## CTHT_0059400 Putative actin binding protein, Chaetomium thermophilum [G0SER2]

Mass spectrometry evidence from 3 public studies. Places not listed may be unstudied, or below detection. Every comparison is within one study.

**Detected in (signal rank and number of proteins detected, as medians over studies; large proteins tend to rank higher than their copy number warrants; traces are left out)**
mycelium; no. 360 of 3700 (1 study)
cultured cells; no. 870 of 5000 (1 study)

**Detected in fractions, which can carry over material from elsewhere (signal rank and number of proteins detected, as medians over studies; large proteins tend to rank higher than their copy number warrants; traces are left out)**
cultured cells, high-molecular-weight SEC fractions; no. 640 of 3000 (1 study)